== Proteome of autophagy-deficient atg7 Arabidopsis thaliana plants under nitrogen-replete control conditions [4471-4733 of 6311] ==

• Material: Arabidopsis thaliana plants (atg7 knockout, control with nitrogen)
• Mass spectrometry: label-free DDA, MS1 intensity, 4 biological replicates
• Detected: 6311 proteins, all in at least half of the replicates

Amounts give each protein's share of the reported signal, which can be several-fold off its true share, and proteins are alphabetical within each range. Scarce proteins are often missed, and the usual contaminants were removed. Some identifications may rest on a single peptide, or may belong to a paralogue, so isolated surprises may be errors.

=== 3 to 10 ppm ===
gene,protein_name
AGD8,Probable ADP-ribosylation factor GTPase-activating protein AGD8
AP3BA,AP3-complex subunit beta-A
APX2,"L-ascorbate peroxidase 2, cytosolic"
ARAC8,Rac-like GTP-binding protein ARAC8
ASN1,Asparagine synthetase [glutamine-hydrolyzing] 1
At1g02370,"Pentatricopeptide repeat-containing protein At1g02370, mitochondrial"
At1g08050,T6D22.13
At1g13190,F3F19.21 protein
At1g13730,At1g13730
At1g13910,Leucine-rich repeat (LRR) family protein
At1g17285,(thale cress) hypothetical protein
At1g20410,tRNA pseudouridine(55) synthase
At1g28000,Pentatricopeptide repeat (PPR) superfamily protein
At1g29840,Alpha/beta-Hydrolases superfamily protein
At1g30070,Calcyclin-binding protein
At1g30540,GlcNAc kinase
At1g35780,N-lysine methyltransferase
At1g51890,Probable LRR receptor-like protein kinase At1g51890
AT1G53165.3,
At1g69030,BSD domain-containing protein
At1g77540,Acetyltransferase At1g77540
At1g77840,Probable eukaryotic translation initiation factor 5-2
At2g01755,DUF7734 domain-containing protein
At2g03780,At2g03780
At2g03980,GDSL esterase/lipase At2g03980
At2g04410,RPM1-interacting protein 4 (RIN4) family protein
At2g16790,Gluconokinase
At2g18510,EMBRYO DEFECTIVE 2444
At2g29310,Tropinone reductase homolog At2g29310
At2g39630,Nucleotide-diphospho-sugar transferases superfamily protein
At3g01800,"Ribosome-recycling factor, chloroplastic"
At3g18050,(thale cress) hypothetical protein
At3g21300,tRNA methyltransferase 2a
At3g26560,Probable pre-mRNA-splicing factor ATP-dependent RNA helicase DEAH5
At3g28760,3-dehydroquinate synthase
At3g51250,Senescence/dehydration-associated protein At3g51250
At3g62370,AT3G62370 protein
At4g01290,Conserved Binding of eIF4E 1
At4g02480,Uncharacterized protein At4g02480
AT4G10030.1,Alpha/beta hydrolase domain 11
At4g12340,AT4g12340/T4C9_180
At4g15770,At4g15770
At4g15790,Uncharacterized protein
At4g23470,PLAC8 family protein
At4g23895,AT4G23895 protein
At4g25620,At4g25620
At4g27700,"Rhodanese-like domain-containing protein 14, chloroplastic"
At4g32130,ER membrane protein complex subunit 7 homolog
At4g38150,Pentatricopeptide repeat-containing protein At4g38150
At5g04520,3-oxoacyl-[acyl-carrier-protein] synthase-like protein
At5g05210,AT5g05210/K2A11_8
At5g07900,(thale cress) hypothetical protein
AT5G11480.1,
At5g18940,At5g18940
AT5G19290.1,
At5g26880,AGAMOUS-like 26
AT5G42830.1,
At5g45020,AT5g45020/K21C13_21
At5g49210,AT5g49210/K21P3_8
At5g56900,Zinc finger CCCH domain-containing protein 64
At5g59960,K-stimulated pyrophosphate-energized sodium pump protein
AT5G66200.1,armadillo repeat only 2
ATS3B,Embryo-specific protein ATS3B
AUX1,Auxin transporter protein 1
BUB3.1,Mitotic checkpoint protein BUB3.1
CEP3,KDEL-tailed cysteine endopeptidase CEP3
CRD,12S seed storage protein CRD
CTU2,Cytoplasmic tRNA 2-thiolation protein 2
DGD2,"Digalactosyldiacylglycerol synthase 2, chloroplastic"
DRM1,Dormancy-associated protein 1
ECP63,Late embryogenesis abundant protein ECP63
EMB2750,"Pentatricopeptide repeat-containing protein At3g06430, chloroplastic"
FLA16,Fasciclin-like arabinogalactan protein 16
FLA18,Fasciclin-like arabinogalactan protein 18
FTSH12,"ATP-dependent zinc metalloprotease FTSH 12, chloroplastic"
FUC1,Alpha-L-fucosidase 1
GALT3,Hydroxyproline O-galactosyltransferase GALT3
GET3B,ATPase GET3B
GRXC5,"Glutaredoxin-C5, chloroplastic"
HLP,Large ribosomal subunit protein uL14mz
HSP70-18,Heat shock 70 kDa protein 18
IMP1B,Mitochondrial ATP-independent inner membrane protease subunit 2
IOS1,LRR receptor-like serine/threonine-protein kinase IOS1
KIC,Calcium-binding protein KIC
KIN14A,Kinesin-like protein KIN-14A
KINUC,Kinesin-like protein KIN-UC
LCD,L-cysteine desulfhydrase
LUH,Transcriptional corepressor LEUNIG_HOMOLOG
MAX2,F-box protein MAX2
MCM3,DNA replication licensing factor MCM3
MES7,Methylesterase 7
MIRO2,Mitochondrial Rho GTPase 2
MOB1A,MOB kinase activator-like 1A
MSR2,Protein MANNAN SYNTHESIS-RELATED 2
MSRB7,Peptide methionine sulfoxide reductase B7
ndhM,"NAD(P)H-quinone oxidoreductase subunit M, chloroplastic"
NPSN13,Novel plant SNARE 13
NUA,Nuclear-pore anchor
NUP58,Nuclear pore complex protein NUP58
OFUT1,O-fucosyltransferase 1
PAE5,Pectin acetylesterase 5
PAO,"Pheophorbide a oxygenase, chloroplastic"
PAP17,Purple acid phosphatase 17
PAT24,Protein S-acyltransferase 24
PCMP-E33,Pentatricopeptide repeat-containing protein At2g39620
PER42,Peroxidase 42
PER59,Peroxidase 59
PFK4,"ATP-dependent 6-phosphofructokinase 4, chloroplastic"
PME1,Pectinesterase 1
PP16-1,16 kDa phloem protein 1
PPCS1,Phosphopantothenate--cysteine ligase 1
PRS3,"Ribose-phosphate pyrophosphokinase 3, chloroplastic"
PRT1,E3 ubiquitin-protein ligase PRT1
PTC52,"Protochlorophyllide-dependent translocon component 52, chloroplastic"
RBG6,Small ribosomal subunit protein mS86
RD29A,Low-temperature-induced 78 kDa protein
RFC4,Replication factor C subunit 4
RGLG1,E3 ubiquitin-protein ligase RGLG1
RH5,DEAD-box ATP-dependent RNA helicase 5
RPI2,Probable ribose-5-phosphate isomerase 2
RPP8,Disease resistance protein RPP8
RPSaB,Small ribosomal subunit protein uS2y
RPT5B,26S proteasome regulatory subunit 6A homolog B
RS2Z32,Serine/arginine-rich splicing factor RS2Z32
RTNLB8,Reticulon-like protein B8
SDR3b,Short-chain dehydrogenase reductase 3b
SOT11,Cytosolic sulfotransferase 11
SPP3A,Probable sucrose-phosphatase 3a
SWA1,Protein SLOW WALKER 1
TON1B,Protein TONNEAU 1b
TPR3,Topless-related protein 3
TRZ3,"tRNase Z TRZ3, mitochondrial"
VHA-a1,V-type proton ATPase subunit a1
VPS28-1,Vacuolar protein sorting-associated protein 28 homolog 1
XCP2,Cysteine protease XCP2
ZYP1B,Synaptonemal complex protein 2

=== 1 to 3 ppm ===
gene,name
AAPT2,Choline/ethanolaminephosphotransferase 2
ABCB25,"ABC transporter B family member 25, mitochondrial"
ABCG35,ABC transporter G family member 35
ACBP3,Acyl-CoA-binding domain-containing protein 3
AKRP,"Ankyrin repeat domain-containing protein, chloroplastic"
ALPHA-ADR,AP-2 complex subunit alpha-1
APT2,Adenine phosphoribosyltransferase 2
ASB1,"Anthranilate synthase beta subunit 1, chloroplastic"
AT1G15420.1,LANT-SPECIFIC COMPONENT OF THE PRE- rRNA PROCESSING COMPLEX1
At1g29980,Uncharacterized protein T1P2.9
At1g41830,"SKU5-similar 6, SKU5 SIMILAR 6"
At1g44920,T12C22.21 protein
At1g49975,AT1G49975 protein
AT1G51850.2,stress induced factor 2
At1g56220,Dormancy-associated protein homolog 3
At1g59520,(thale cress) hypothetical protein
At1g65020,At1g65020
At1g68680,At1g68680
At1g68730,DNL-type domain-containing protein
At1g71790,F-actin-capping protein subunit beta
At1g72230,(thale cress) hypothetical protein
At1g77930,DNA J protein C65
At2g31740,S-adenosyl-L-methionine-dependent methyltransferases superfamily protein
At2g36290,Alpha/beta-Hydrolases superfamily protein
At2g44360,Ecotropic viral integration site protein
At2g46780,RRM domain-containing protein
AT3G01740.1,
At3g06320,"50S ribosomal protein L33, chloroplastic"
At3g11800,(thale cress) hypothetical protein
AT3G11950.3,
At3g12030,Calcium load-activated calcium channel
At3g13845,(thale cress) hypothetical protein
At3g21400,"Dynein beta chain, ciliary protein"
AT3G25830.1,"terpene synthase-like sequence-1,8-cineole"
AT3G29400.1,exocyst subunit exo70 family protein E1
At3g50280,Uncharacterized acetyltransferase At3g50280
AT3G56430.1,AtTim21-like 2
At3g62560,small monomeric GTPase
At4g14600,Bet1-like protein At4g14600
At4g15930,Dynein light chain
At4g16770,2-oxoglutarate (2OG) and Fe(II)-dependent oxygenase superfamily protein
At4g18740,Rho termination factor
At4g27270,Probable NAD(P)H dehydrogenase (quinone) FQR1-like 1
At4g31170,RAF-like MAPKKK 28
AT4G32210.1,succinate dehydrogenase 3-2
At4g36210,Transmembrane/coiled-coil protein (DUF726)
At4g38410,At4g38410
At5g01800,Pulmonary surfactant-associated protein B
At5g03460,(thale cress) hypothetical protein
At5g05710,PH domain-containing protein
At5g06220,Uncharacterized protein At5g06220
At5g06830,CDK5RAP3 protein homolog
At5g13260,Coiled-coil domain-containing protein SCD2
At5g19240,Uncharacterized GPI-anchored protein At5g19240
At5g23390,AT5g23390/T32G24_2
At5g34940,Heparanase-like protein 3
At5g42470,BRISC and BRCA1-A complex member 2
At5g44390,Berberine bridge enzyme-like 25
At5g46230,Uncharacterized protein At5g46230
At5g51140,RNA pseudouridine synthase 7
AT5G55210.1,Hygromycin-Sensitive 1
At5g57120,Srp40 C-terminal domain-containing protein
At5g63010,Diphthine methyltransferase
ATG8E,Autophagy-related protein 8e
ATTI7,Defensin-like protein 192
BET11,Bet1-like SNARE 1-1
BHLH125,Transcription factor bHLH125
BRM,ATP-dependent helicase BRM
BSK1,Serine/threonine-protein kinase BSK1
CAF1-7,Probable CCR4-associated factor 1 homolog 7
CALS12,Callose synthase 12
CASP1,Casparian strip membrane protein 1
CEP1,KDEL-tailed cysteine endopeptidase CEP1
CFM3B,"CRM-domain containing factor CFM3B, chloroplastic"
CHL,Chloroplastic lipocalin
CRWN4,Protein CROWDED NUCLEI 4
CSLB4,Cellulose synthase-like protein B4
CTR1,Serine/threonine-protein kinase CTR1
DCL,"Protein DCL homolog, chloroplastic"
DMR6,Protein DOWNY MILDEW RESISTANCE 6
DUF2,DUF724 domain-containing protein 2
ELC,Protein ELC
ERF084,Ethylene-responsive transcription factor ERF084
EULS3,Ricin B-like lectin EULS3
EXLA1,Expansin-like A1
FAB1D,Putative 1-phosphatidylinositol-3-phosphate 5-kinase FAB1D
FAX7,Protein FATTY ACID EXPORT 7
FH20,Formin-like protein 20
GLCNAC1PUT2,UDP-N-acetylglucosamine diphosphorylase 2
GSTU4,Glutathione S-transferase U4
HY2,"Phytochromobilin:ferredoxin oxidoreductase, chloroplastic"
IP5P15,Type II inositol polyphosphate 5-phosphatase 15
IQM4,IQ domain-containing protein IQM4
LCAT4,Lecithin-cholesterol acyltransferase-like 4
MKK5,Mitogen-activated protein kinase kinase 5
NRPB11,"DNA-directed RNA polymerases II, IV and V subunit 11"
NTMC2T6.1,C2 domain-containing protein At1g53590
OEP80,"Outer envelope protein 80, chloroplastic"
PAP85,Vicilin-like seed storage protein At3g22640
PER49,Peroxidase 49
PLGG1,"Plastidal glycolate/glycerate translocator 1, chloroplastic"
PLP1,Patatin-like protein 1
PPD3,"PsbP domain-containing protein 3, chloroplastic"
PRIN2,"Protein PLASTID REDOX INSENSITIVE 2, chloroplastic"
PUX3,Plant UBX domain-containing protein 3
PVA21,Vesicle-associated protein 2-1
PVA22,Vesicle-associated protein 2-2
RER1,"Protein RETICULATA-RELATED 1, chloroplastic"
RER1C,Protein RER1C
RKD1,Protein RKD1
RPL18A1,Large ribosomal subunit protein eL20z
RPS12,Small ribosomal subunit protein uS12m
RPS4D,Small ribosomal subunit protein eS4x
SH3P2,SH3 domain-containing protein 2
SMAP1,Small acidic protein 1
SMU1,Suppressor of mec-8 and unc-52 protein homolog 1
SQE4,Squalene epoxidase 4
SRF6,Protein STRUBBELIG-RECEPTOR FAMILY 6
STR15,"Rhodanese-like domain-containing protein 15, chloroplastic"
SUC2,Sucrose transport protein SUC2
SUVH9,Histone-lysine N-methyltransferase family member SUVH9
TADA,"tRNA(adenine(34)) deaminase, chloroplastic"
TYRAAT2,"Arogenate dehydrogenase 2, chloroplastic"
UGT76C4,UDP-glycosyltransferase 76C4
VIP4,Protein LEO1 homolog
VPS41,Vacuolar protein sorting-associated protein 41 homolog
VTI12,Vesicle transport v-SNARE 12